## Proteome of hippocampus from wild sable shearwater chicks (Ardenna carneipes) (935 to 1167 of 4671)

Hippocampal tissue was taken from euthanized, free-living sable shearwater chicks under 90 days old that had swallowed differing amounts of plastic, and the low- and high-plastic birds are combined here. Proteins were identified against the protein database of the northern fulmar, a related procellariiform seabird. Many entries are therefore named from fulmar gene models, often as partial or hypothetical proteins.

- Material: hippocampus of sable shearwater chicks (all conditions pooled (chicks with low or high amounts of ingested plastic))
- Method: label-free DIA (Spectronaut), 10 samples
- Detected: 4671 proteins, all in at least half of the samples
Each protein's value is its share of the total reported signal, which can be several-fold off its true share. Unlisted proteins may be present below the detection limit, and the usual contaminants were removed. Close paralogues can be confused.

| Id | Name | Amount (ppm) |
| --- | --- | --- |
| KFW07692.1 | Serine/threonine-protein phosphatase 2A 56 kDa regulatory subunit epsilon isoform, partial | 160 |
| KFV94063.1 | Sorcin, partial | 160 |
| XP_009576022.1 | dihydropteridine reductase | 160 |
| KFV95326.1 | Ganglioside-induced differentiation-associated protein 1, partial | 160 |
| XP_009570840.1 | band 4.1-like protein 1, partial | 160 |
| KFW09700.1 | Zinc finger FYVE domain-containing protein 1, partial | 160 |
| KFW00095.1 | Voltage-dependent L-type calcium channel subunit beta-2, partial | 160 |
| XP_009583195.1 | calcium-binding protein 39-like | 160 |
| KFV98628.1 | Squamous cell carcinoma antigen recognized by T-cells 3, partial | 160 |
| KFV98779.1 | Protein disulfide-isomerase A6, partial | 160 |
| KFW09662.1 | Nck-associated protein 1, partial | 160 |
| KFW10069.1 | Tyrosine-protein kinase Yes | 160 |
| KFW07700.1 | hypothetical protein N327_11448, partial | 160 |
| KFW00238.1 | Eukaryotic peptide chain release factor subunit 1, partial | 160 |
| XP_009575938.1 | IQ motif and SEC7 domain-containing protein 3 | 160 |
| XP_009585466.1 | myotubularin-related protein 5 | 160 |
| KFW09226.1 | Fragile X mental retardation protein 1 B, partial | 160 |
| XP_009576027.1 | AP-1 complex subunit mu-1, partial | 160 |
| KFW03754.1 | NADH dehydrogenase | 160 |
| XP_009585223.1 | actin-binding LIM protein 2-like | 160 |
| KFV96924.1 | Guanine nucleotide-binding protein subunit beta-5, partial | 160 |
| KFV98332.1 | Protein SOGA3, partial | 160 |
| XP_009583731.1 | basic leucine zipper and W2 domain-containing protein 2 | 160 |
| KFV91408.1 | Glycylpeptide N-tetradecanoyltransferase 2, partial | 160 |
| KFV89130.1 | hypothetical protein N327_12910, partial | 160 |
| XP_009585086.1 | protein piccolo-like, partial | 160 |
| KFV98080.1 | Secretory carrier-associated membrane protein 1, partial | 160 |
| XP_009576382.1 | ankyrin repeat and sterile alpha motif domain-containing protein 1B-like, partial | 160 |
| KFV98642.1 | Glutamate decarboxylase 1, partial | 160 |
| XP_009585483.1 | propionyl-CoA carboxylase alpha chain, mitochondrial-like, partial | 160 |
| XP_009574195.1 | unconventional myosin-VI-like, partial | 160 |
| KFV94062.1 | Disintegrin and metalloproteinase domain-containing protein 22, partial | 160 |
| KFW06952.1 | Ankyrin repeat and sterile alpha motif domain-containing protein 1B, partial | 160 |
| KFV92957.1 | Low molecular weight phosphotyrosine protein phosphatase, partial | 160 |
| XP_009575860.1 | fatty-acid amide hydrolase 1-like | 150 |
| KFW06102.1 | Noelin, partial | 150 |
| XP_009585623.1 | neogenin-like, partial | 150 |
| KFV92527.1 | Lysine--tRNA ligase, partial | 150 |
| KFV92097.1 | Guanine nucleotide-binding protein G(z) subunit alpha, partial | 150 |
| XP_009575354.1 | LOW QUALITY PROTEIN: arf-GAP with SH3 domain, ANK repeat and PH domain-containing protein 1-like, partial | 150 |
| XP_009583308.1 | cytosolic non-specific dipeptidase isoform X1 | 150 |
| XP_009573144.1 | dynactin subunit 1-like, partial | 150 |
| XP_009576654.1 | talin-1-like, partial | 150 |
| KFV94616.1 | Heterogeneous nuclear ribonucleoprotein H3 | 150 |
| KFV90975.1 | Alcohol dehydrogenase class-3, partial | 150 |
| XP_009577943.1 | rab-like protein 6 | 150 |
| KFW11005.1 | putative phospholipid-transporting ATPase IA, partial | 150 |
| XP_009575210.1 | calcium-dependent secretion activator 2, partial | 150 |
| KFW08785.1 | PRA1 family protein 3, partial | 150 |
| XP_009575887.1 | cystathionine beta-synthase-like | 150 |
| XP_009577937.1 | rho guanine nucleotide exchange factor 9 | 150 |
| XP_009575043.1 | sterol 26-hydroxylase, mitochondrial, partial | 150 |
| KFV95901.1 | DBIRD complex subunit ZNF326, partial | 150 |
| KFV92427.1 | 40S ribosomal protein SA | 150 |
| XP_009579997.1 | hepatocyte growth factor-regulated tyrosine kinase substrate, partial | 150 |
| XP_009579987.1 | protein disulfide-isomerase A4, partial | 150 |
| KFV94693.1 | Peroxisomal multifunctional enzyme type 2, partial | 150 |
| XP_009573755.1 | serine/threonine-protein kinase BRSK2-like, partial | 150 |
| KFV90799.1 | Ras GTPase-activating protein-binding protein 2 | 150 |
| KFW08779.1 | hypothetical protein N327_05649, partial | 150 |
| KFV91126.1 | Metabotropic glutamate receptor 3, partial | 150 |
| XP_009583705.1 | dedicator of cytokinesis protein 3-like, partial | 150 |
| KFV89732.1 | Glycine--tRNA ligase, partial | 150 |
| KFV89744.1 | Proteasome subunit alpha type-2, partial | 150 |
| KFV93122.1 | U2 small nuclear ribonucleoprotein A', partial | 150 |
| XP_009580685.1 | serine/threonine-protein kinase MARK1 | 150 |
| KFV93379.1 | hypothetical protein N327_08196, partial | 150 |
| XP_009572284.1 | dedicator of cytokinesis protein 3, partial | 150 |
| KFV93124.1 | THUMP domain-containing protein 3, partial | 150 |
| XP_009579061.1 | N(G),N(G)-dimethylarginine dimethylaminohydrolase 1-like, partial | 150 |
| KFV98698.1 | Protein NDRG4, partial | 150 |
| XP_009585878.1 | disks large homolog 3-like, partial | 150 |
| KFV95723.1 | FUN14 domain-containing protein 2, partial | 150 |
| KFV90041.1 | cAMP-regulated phosphoprotein 19, partial | 150 |
| KFW08280.1 | WD repeat-containing protein 37 | 150 |
| XP_009574503.1 | plectin, partial | 150 |
| XP_009571161.1 | leukotriene A-4 hydrolase-like | 140 |
| XP_009578513.1 | LOW QUALITY PROTEIN: protocadherin-1-like, partial | 140 |
| KFV88901.1 | Long-chain-fatty-acid--CoA ligase 4 | 140 |
| XP_009577282.1 | SH3 and multiple ankyrin repeat domains protein 3, partial | 140 |
| KFV93250.1 | hypothetical protein N327_00357, partial | 140 |
| KFW08659.1 | Ganglioside-induced differentiation-associated protein 1-like 1, partial | 140 |
| KFW05618.1 | Cytosolic purine 5'-nucleotidase, partial | 140 |
| XP_009573663.1 | LOW QUALITY PROTEIN: protein TBRG4, partial | 140 |
| KFW07561.1 | Peptidyl-prolyl cis-trans isomerase FKBP1A, partial | 140 |
| XP_009583273.1 | LOW QUALITY PROTEIN: sarcoplasmic/endoplasmic reticulum calcium ATPase 3-like, partial | 140 |
| KFV98596.1 | Leukocyte elastase inhibitor | 140 |
| XP_009578650.1 | intersectin-1, partial | 140 |
| KFV93983.1 | Lanosterol 14-alpha demethylase, partial | 140 |
| XP_009583898.1 | calcium/calmodulin-dependent protein kinase type IV-like, partial | 140 |
| KFW07595.1 | hypothetical protein N327_08142, partial | 140 |
| KFW06371.1 | Proteasome subunit beta type-7, partial | 140 |
| XP_009578233.1 | 26S proteasome non-ATPase regulatory subunit 3, partial | 140 |
| KFW03205.1 | 5'-nucleotidase domain-containing protein 2, partial | 140 |
| XP_009579467.1 | kinesin light chain 1-like, partial | 140 |
| XP_009575655.1 | SLIT-ROBO Rho GTPase-activating protein 2 isoform X2 | 140 |
| KFW01067.1 | hypothetical protein N327_06622, partial | 140 |
| XP_009582631.1 | cold shock domain-containing protein E1 | 140 |
| XP_009578150.1 | LOW QUALITY PROTEIN: la-related protein 1, partial | 140 |
| KFW01713.1 | Neutral amino acid transporter A, partial | 140 |
| XP_009570974.1 | LOW QUALITY PROTEIN: peripheral plasma membrane protein CASK-like, partial | 140 |
| XP_009584098.1 | centrosomal protein of 170 kDa isoform X1 | 140 |
| KFW12063.1 | Eukaryotic translation initiation factor 5A-2, partial | 140 |
| KFW02703.1 | Cell adhesion molecule 3, partial | 140 |
| XP_009572743.1 | LOW QUALITY PROTEIN: neuronal pentraxin receptor-like, partial | 140 |
| KFW09717.1 | Protein disulfide-isomerase TMX3, partial | 140 |
| KFW01118.1 | Wiskott-Aldrich syndrome protein family member 3, partial | 140 |
| XP_009574005.1 | cytoplasmic dynein 1 light intermediate chain 1, partial | 140 |
| XP_009573459.1 | neurofilament light polypeptide | 140 |
| KFW00937.1 | Serine/threonine-protein kinase TAO1 | 140 |
| KFV94459.1 | RuvB-like 1, partial | 140 |
| KFV93172.1 | F-box/LRR-repeat protein 18, partial | 140 |
| KFV97601.1 | Ras-related protein R-Ras2, partial | 140 |
| XP_009585037.1 | tumor protein D54 isoform X1 | 140 |
| KFV90621.1 | IQ motif and SEC7 domain-containing protein 1, partial | 140 |
| KFW04121.1 | Lupus La protein | 140 |
| KFW11130.1 | Eukaryotic translation initiation factor 3 subunit M, partial | 140 |
| KFW09944.1 | Basic leucine zipper and W2 domain-containing protein 1, partial | 140 |
| KFW04235.1 | Phosphoribosyl pyrophosphate synthase-associated protein 2 | 140 |
| KFV90763.1 | Phosphatidylinositol transfer protein beta isoform, partial | 140 |
| KFW08842.1 | Leucine-rich repeat-containing protein 7, partial | 140 |
| XP_009575389.1 | methylmalonate-semialdehyde dehydrogenase | 140 |
| KFV99873.1 | Transmembrane protein 33, partial | 140 |
| XP_009570599.1 | sorbin and SH3 domain-containing protein 2 isoform X1 | 140 |
| XP_009579746.1 | SH3 and multiple ankyrin repeat domains protein 3-like, partial | 140 |
| XP_009577178.1 | acyl-CoA dehydrogenase family member 9, mitochondrial, partial | 140 |
| KFV92513.1 | Ras-related protein Rab-4B, partial | 140 |
| KFV94882.1 | Eukaryotic translation initiation factor 3 subunit D, partial | 140 |
| KFV90843.1 | Glutathione S-transferase 3, partial | 140 |
| KFV92075.1 | Vesicular integral-membrane protein VIP36, partial | 140 |
| KFW03580.1 | Transformer-2 protein alpha, partial | 140 |
| KFV99831.1 | Bleomycin hydrolase, partial | 130 |
| KFV88978.1 | Cysteine--tRNA ligase, cytoplasmic, partial | 130 |
| XP_009577410.1 | receptor-type tyrosine-protein phosphatase zeta-like | 130 |
| XP_009586032.1 | gelsolin | 130 |
| XP_009585359.1 | glutamate receptor ionotropic, NMDA 2B, partial | 130 |
| KFW10426.1 | Phospholipase DDHD2, partial | 130 |
| KFW12155.1 | Ankyrin repeat and FYVE domain-containing protein 1, partial | 130 |
| XP_009583451.1 | density-regulated protein | 130 |
| KFW00422.1 | hypothetical protein N327_13353, partial | 130 |
| KFV97535.1 | Fatty acid-binding protein, adipocyte | 130 |
| XP_009584774.1 | LOW QUALITY PROTEIN: wolframin | 130 |
| XP_009577180.1 | fibronectin type III and SPRY domain-containing protein 1-like, partial | 130 |
| XP_009573796.1 | probable G-protein coupled receptor 158 | 130 |
| KFV94146.1 | Annexin A2, partial | 130 |
| XP_009580150.1 | enhancer of mRNA-decapping protein 4-like, partial | 130 |
| XP_009576854.1 | exocyst complex component 1, partial | 130 |
| KFV93127.1 | Serine/threonine-protein phosphatase 2A 55 kDa regulatory subunit B alpha isoform, partial | 130 |
| KFW01006.1 | Ras-related protein Rab-21, partial | 130 |
| KFW09236.1 | NADH dehydrogenase | 130 |
| KFV96753.1 | Cytoskeleton-associated protein 5, partial | 130 |
| KFW05822.1 | Y+L amino acid transporter 2, partial | 130 |
| KFW06607.1 | Endophilin-A1, partial | 130 |
| KFV98499.1 | 40S ribosomal protein S17, partial | 130 |
| XP_009574100.1 | LOW QUALITY PROTEIN: neuroblast differentiation-associated protein AHNAK-like, partial | 130 |
| XP_009582116.1 | stromal interaction molecule 1, partial | 130 |
| KFV97118.1 | Xaa-Pro aminopeptidase 1 | 130 |
| KFV97222.1 | Transgelin-3 | 130 |
| KFV96940.1 | Arrestin domain-containing protein 1, partial | 130 |
| KFV96204.1 | Acylphosphatase-1, partial | 130 |
| KFW07241.1 | Epsin-2, partial | 130 |
| KFW04852.1 | Breakpoint cluster region protein, partial | 130 |
| KFV99344.1 | GTP-binding protein Rheb, partial | 130 |
| XP_009576271.1 | arginine--tRNA ligase, cytoplasmic, partial | 130 |
| XP_009582853.1 | septin-8 isoform X1 | 130 |
| XP_009581150.1 | LOW QUALITY PROTEIN: glutamine--tRNA ligase, partial | 130 |
| KFV98034.1 | Gamma-glutamyl hydrolase, partial | 130 |
| KFV91403.1 | V-type proton ATPase 16 kDa proteolipid subunit, partial | 130 |
| XP_009582126.1 | phosphomannomutase 2 | 130 |
| KFW06601.1 | Poly(rC)-binding protein 3, partial | 130 |
| XP_009579439.1 | LOW QUALITY PROTEIN: long-chain fatty acid transport protein 4 | 130 |
| KFV97797.1 | GTP-binding protein Di-Ras2 | 130 |
| KFW09948.1 | Membrane-associated phosphatidylinositol transfer protein 3, partial | 130 |
| KFV91778.1 | ATP-binding cassette sub-family E member 1, partial | 130 |
| XP_009577079.1 | protein piccolo-like | 130 |
| KFV96530.1 | Cation-dependent mannose-6-phosphate receptor | 130 |
| KFW10959.1 | Leucine-rich repeat-containing protein 40, partial | 130 |
| KFV92529.1 | hypothetical protein N327_02887, partial | 130 |
| KFW10156.1 | Annexin A11, partial | 130 |
| KFV93061.1 | Charged multivesicular body protein 1b, partial | 130 |
| XP_009577485.1 | LOW QUALITY PROTEIN: contactin-4-like, partial | 120 |
| KFV89375.1 | Guanine nucleotide-binding protein G(I)/G(S)/G(O) subunit gamma-12 | 120 |
| XP_009576009.1 | integrin beta-1, partial | 120 |
| XP_009571674.1 | glutamate receptor 4 isoform X1 | 120 |
| XP_009584152.1 | spondin-1-like, partial | 120 |
| XP_009580391.1 | COP9 signalosome complex subunit 1 | 120 |
| KFW06827.1 | hypothetical protein N327_10387, partial | 120 |
| KFV95610.1 | U6 snRNA-associated Sm-like LSm6 | 120 |
| KFW01857.1 | Oligodendrocyte-myelin glycoprotein | 120 |
| KFW00582.1 | NCK-interacting protein with SH3 domain, partial | 120 |
| KFW08303.1 | Transthyretin, partial | 120 |
| KFW08245.1 | Fatty aldehyde dehydrogenase | 120 |
| XP_009580639.1 | dynactin subunit 1, partial | 120 |
| KFW05589.1 | Peripheral plasma membrane protein CASK, partial | 120 |
| XP_009574676.1 | stromal membrane-associated protein 2 isoform X1 | 120 |
| XP_009584483.1 | U5 small nuclear ribonucleoprotein 200 kDa helicase, partial | 120 |
| XP_009581137.1 | eukaryotic translation initiation factor 3 subunit E isoform X2 | 120 |
| KFW05807.1 | Phospholipase D1, partial | 120 |
| KFW05262.1 | Growth hormone-inducible transmembrane protein, partial | 120 |
| XP_009572219.1 | protein LYRIC, partial | 120 |
| KFW09089.1 | Plexin-A4, partial | 120 |
| XP_009585293.1 | vigilin isoform X1 | 120 |
| KFV94712.1 | Syntaxin-12, partial | 120 |
| XP_009573435.1 | transformer-2 protein homolog beta | 120 |
| XP_009584836.1 | protein tyrosine phosphatase type IVA 2 isoform X1 | 120 |
| XP_009581593.1 | kinesin light chain 1 isoform X1 | 120 |
| XP_009584133.1 | plasminogen activator inhibitor 1 RNA-binding protein, partial | 120 |
| XP_009578326.1 | uncharacterized protein KIAA1107 homolog | 120 |
| XP_009583623.1 | receptor-type tyrosine-protein phosphatase S, partial | 120 |
| KFV91525.1 | Thioredoxin-like 1, partial | 120 |
| XP_009577126.1 | LOW QUALITY PROTEIN: inositol 1,4,5-trisphosphate receptor type 1-like, partial | 120 |
| XP_009577196.1 | twinfilin-2-like | 120 |
| KFW04860.1 | Regulator of G-protein signaling 12, partial | 120 |
| KFV91201.1 | Glycerol-3-phosphate dehydrogenase 1-like, partial | 120 |
| KFW12028.1 | Prostaglandin reductase 2 | 120 |
| XP_009585592.1 | protein FAM162A-like | 120 |
| XP_009584475.1 | vesicle-associated membrane protein 2, partial | 120 |
| XP_009574356.1 | glutathione synthetase | 120 |
| XP_009574791.1 | importin subunit alpha-4, partial | 120 |
| XP_009576267.1 | UPF0378 protein KIAA0100-like, partial | 120 |
| KFV91139.1 | ARF GTPase-activating protein GIT2, partial | 120 |
| XP_009585945.1 | nucleosome assembly protein 1-like 4, partial | 120 |
| KFV92443.1 | Leucine-rich repeat-containing protein 59, partial | 120 |
| KFW04922.1 | Adenylosuccinate synthetase isozyme 1, partial | 120 |
| KFV95990.1 | Serine/threonine-protein phosphatase 2A 56 kDa regulatory subunit gamma isoform, partial | 120 |
| KFV90587.1 | Selenium-binding protein 1-A, partial | 120 |
| KFV93950.1 | Tropomyosin alpha-3 chain, partial | 120 |
| KFV88928.1 | FERM, RhoGEF and pleckstrin domain-containing protein 1, partial | 120 |
| KFV90571.1 | KDEL motif-containing protein 2, partial | 120 |
| KFV90454.1 | 26S protease regulatory subunit 6A, partial | 120 |
| XP_009580707.1 | ras-related protein Rab-10 | 120 |
| XP_009574517.1 | endophilin-A2 isoform X1 | 120 |
| KFV88975.1 | Apoptosis inhibitor 5, partial | 120 |